Liver proteome of Faah S268D knock-in mice on a high-fat, high-fructose, high-cholesterol diet with or without added arachidonic acid

Fatty acid amide hydrolase (FAAH) breaks down fatty acid amides, including N-acyl taurines such as arachidonoyl-taurine. The S268D knock-in is a genetic model with raised circulating arachidonoyl-taurine. Knock-in mice were fed a high-fat, high-fructose, high-cholesterol diet for four weeks, either plain or supplemented with arachidonic acid-rich ARASCO oil. Whole-liver proteins were compared by label-free mass spectrometry.

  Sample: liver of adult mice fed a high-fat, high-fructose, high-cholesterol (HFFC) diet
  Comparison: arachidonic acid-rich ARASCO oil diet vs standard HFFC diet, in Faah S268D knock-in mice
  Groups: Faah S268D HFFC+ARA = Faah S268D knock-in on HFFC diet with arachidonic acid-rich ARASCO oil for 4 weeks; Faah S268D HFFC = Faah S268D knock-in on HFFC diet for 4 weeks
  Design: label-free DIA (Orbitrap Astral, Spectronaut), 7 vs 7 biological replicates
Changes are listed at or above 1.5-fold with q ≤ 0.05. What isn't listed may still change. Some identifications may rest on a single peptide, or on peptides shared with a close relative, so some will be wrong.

Of 5826 proteins tested, 41 were higher and 36 lower in “Faah S268D HFFC+ARA” than in “Faah S268D HFFC”.

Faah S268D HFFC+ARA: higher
  H1-5 – Histone H1.5 [P43276]  2.9-fold, 7/7 agree
  Gvin1 – Interferon-induced very large GTPase 1 [Q80SU7]  2.9-fold, 7/7 agree
  Gm12250 – Interferon-gamma-inducible GTPase 10 [Q0GUM3]  2.9-fold, 7/7 agree
  Trp53i11 – Tumor protein p53-inducible protein 11 [Q4QQM4]  2.8-fold, 6/6 agree
  Gbp5 – Guanylate-binding protein 5 [Q8CFB4]  2.6-fold, 4/4 agree
  H1-4 – Histone H1.4 [P43274]  2.6-fold, 6/7 agree
  Zbp1 – Z-DNA-binding protein 1 [Q9QY24]  2.6-fold, 7/7 agree
  H1-3 – Histone H1.3 [P43277]  2.5-fold, 7/7 agree
  Plac8 – Placenta-specific gene 8 protein [Q9JI48]  2.3-fold, 7/7 agree
  Nnmt – Nicotinamide N-methyltransferase [O55239]  2.2-fold, 7/7 agree
  Pcyox1l – Prenylcysteine oxidase 1-like [Q8C7K6]  2.2-fold, 5/5 agree
  Ctss – Cathepsin S [O70370]  2-fold, 7/7 agree
  Oas3 – 2'-5'-oligoadenylate synthase 3 [Q8VI93]  2-fold, 7/7 agree
  Oas1a – 2'-5'-oligoadenylate synthase 1A [P11928]  2-fold, 7/7 agree
  Ifit1 – Antiviral innate immune response effector IFIT1 [Q64282]  1.9-fold, 7/7 agree
  Ighg1 – Ig gamma-1 chain C region, membrane-bound form [P01869]  1.9-fold, 6/7 agree
  Apol9b – Apolipoprotein L 9b [Q8C7I4]  1.8-fold, 7/7 agree
  Ifi44 – Interferon-induced protein 44 [Q8BV66]  1.8-fold, 6/6 agree
  Gbp3 – Guanylate-binding protein 3 [Q61107]  1.8-fold, 6/7 agree
  Fgl1 – Fibrinogen-like protein 1 [Q71KU9]  1.8-fold, 7/7 agree
  Lsp1 – Lymphocyte-specific protein 1 [P19973]  1.8-fold, 7/7 agree
  Igtp – Immunity-related GTPase family M protein 3 [Q9DCE9]  1.8-fold, 7/7 agree
  Hsd17b6 – 17-beta-hydroxysteroid dehydrogenase type 6 [Q9R092]  1.7-fold, 7/7 agree
  Prcp – Lysosomal Pro-X carboxypeptidase [Q7TMR0]  1.7-fold, 7/7 agree
  Tifa – TRAF-interacting protein with FHA domain-containing protein A [Q793I8]  1.7-fold, 6/6 agree
  Iigp1 – Interferon-inducible GTPase 1 [Q9QZ85]  1.7-fold, 7/7 agree
  Ifi47 – GTP-binding protein [Q61635]  1.7-fold, 7/7 agree
  Acmsd – 2-amino-3-carboxymuconate-6-semialdehyde decarboxylase [Q8R519]  1.7-fold, 7/7 agree
  Lgmn – Legumain [O89017]  1.6-fold, 7/7 agree
  Etnppl – Ethanolamine-phosphate phospho-lyase [Q8BWU8]  1.6-fold, 7/7 agree
  Grtp1 – Growth hormone-regulated TBC protein 1 [Q9D3N8]  1.6-fold, 6/6 agree
  Ca14 – Carbonic anhydrase 14 [Q9WVT6]  1.6-fold, 7/7 agree
  Aldh1b1 – Aldehyde dehydrogenase X, mitochondrial [Q9CZS1]  1.6-fold, 7/7 agree
  Cmpk2 – UMP-CMP kinase 2, mitochondrial [Q3U5Q7]  1.6-fold, 7/7 agree
  Irgm1 – Immunity-related GTPase family M protein 1 [Q60766]  1.5-fold, 7/7 agree
  Mpeg1 – Macrophage-expressed gene 1 protein [A1L314]  1.5-fold, 7/7 agree
  Sqor – Sulfide:quinone oxidoreductase, mitochondrial [Q9R112]  1.5-fold, 7/7 agree
  Evl – Ena/VASP-like protein [P70429]  1.5-fold, 7/7 agree
  Stat1 – Signal transducer and activator of transcription 1 [P42225]  1.5-fold, 6/7 agree
  Sds – L-serine dehydratase/L-threonine deaminase [Q8VBT2]  1.5-fold, 7/7 agree
  Uba7 – Ubiquitin-like modifier-activating enzyme 7 [Q9DBK7]  1.5-fold, 7/7 agree

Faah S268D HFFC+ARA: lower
  Nat8f7/Nat8f3 – N-acetyltransferase family 8 member 7 [E0CYR6]  2.8-fold, 5/5 agree
  Fads2 – Acyl-CoA 6-desaturase [Q9Z0R9]  2.7-fold, 7/7 agree
  Elovl5 – Very long chain fatty acid elongase 5 [Q8BHI7]  2.6-fold, 7/7 agree
  Acaa1b – 3-ketoacyl-CoA thiolase B, peroxisomal [Q8VCH0]  2.4-fold, 7/7 agree
  Scd1 – Acyl-CoA desaturase 1 [P13516]  2.2-fold, 7/7 agree
  Acacb – Acetyl-CoA carboxylase 2 [E9Q4Z2]  2.1-fold, 7/7 agree
  Cyp4a10 – Cytochrome P450 4A10 [O88833]  2-fold, 7/7 agree
  Fabp5 – Fatty acid-binding protein 5 [Q05816]  2-fold, 7/7 agree
  Fasn – Fatty acid synthase [P19096]  1.9-fold, 7/7 agree
  Vnn1 – Pantetheinase [Q9Z0K8]  1.9-fold, 7/7 agree
  Gale – UDP-glucose 4-epimerase [Q8R059]  1.8-fold, 7/7 agree
  Mgll – Monoglyceride lipase [O35678]  1.8-fold, 7/7 agree
  Mme – Neprilysin [Q61391]  1.8-fold, 7/7 agree
  Acaa1a – 3-ketoacyl-CoA thiolase A, peroxisomal [Q921H8]  1.7-fold, 7/7 agree
  Ndufb7 – NADH dehydrogenase [ubiquinone] 1 beta subcomplex subunit 7 [Q9CR61]  1.7-fold, 7/7 agree
  Plin2 – Perilipin-2 [P43883]  1.7-fold, 7/7 agree
  Phospho1 – Phosphoethanolamine/phosphocholine phosphatase [Q8R2H9]  1.7-fold, 6/6 agree
  Lgals1 – Galectin-1 [P16045]  1.7-fold, 7/7 agree
  Fdps – Farnesyl pyrophosphate synthase [Q920E5]  1.7-fold, 7/7 agree
  Ppdpf – Pancreatic progenitor cell differentiation and proliferation factor [Q9CR37]  1.6-fold, 6/6 agree
  Aldh3a2 – Aldehyde dehydrogenase family 3 member A2 [P47740]  1.6-fold, 7/7 agree
  Mtnd1 – NADH-ubiquinone oxidoreductase chain 1 [P03888]  1.6-fold, 6/6 agree
  Pctp – Phosphatidylcholine transfer protein [P53808]  1.6-fold, 7/7 agree
  Pgrmc2 – Membrane-associated progesterone receptor component 2 [Q80UU9]  1.5-fold, 7/7 agree
  Me1 – NADP-dependent malic enzyme [P06801]  1.5-fold, 7/7 agree
  St3gal3 – CMP-N-acetylneuraminate-beta-1,4-galactoside alpha-2,3-sialyltransferase [P97325]  1.5-fold, 6/6 agree
  Pex11a – Peroxisomal membrane protein 11A [Q9Z211]  1.5-fold, 7/7 agree
  Fitm2 – Acyl-coenzyme A diphosphatase FITM2 [P59266]  1.5-fold, 7/7 agree
  Ndufb2 – NADH dehydrogenase [ubiquinone] 1 beta subcomplex subunit 2, mitochondrial [Q9CPU2]  1.5-fold, 7/7 agree
  Lipa – Lysosomal acid lipase/cholesteryl ester hydrolase [Q9Z0M5]  1.5-fold, 7/7 agree
  Acaca – Acetyl-CoA carboxylase 1 [Q5SWU9]  1.5-fold, 7/7 agree
  Aacs – Acetoacetyl-CoA synthetase [Q9D2R0]  1.5-fold, 7/7 agree
  Slco2b1 – Solute carrier organic anion transporter family member 2B1 [Q8BXB6]  1.5-fold, 7/7 agree
  Tmem97 – Sigma intracellular receptor 2 [Q8VD00]  1.5-fold, 7/7 agree
  H2-Q10 – H-2 class I histocompatibility antigen, Q10 alpha chain [P01898]  1.5-fold, 7/7 agree
  Pcyt2 – Ethanolamine-phosphate cytidylyltransferase [Q922E4]  1.5-fold, 6/7 agree

Enzymes of fatty acid synthesis and polyunsaturated fatty acid desaturation and elongation are lower with the arachidonic acid diet, among them Fasn, Scd1, Acacb, Me1, Fads2 and Elovl5. This fits the known feedback suppression of lipogenic genes by dietary polyunsaturated fats. Interferon-inducible GTPases and Oas proteins are higher.